FA 20:4;O

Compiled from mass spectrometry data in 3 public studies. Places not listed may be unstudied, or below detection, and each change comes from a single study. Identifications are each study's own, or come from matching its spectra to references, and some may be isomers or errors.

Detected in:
* brain (Mesocricetus auratus) [1 study]
* epididymal adipose tissue (Mus musculus) [1 study]
* blood serum (Rattus norvegicus) [1 study]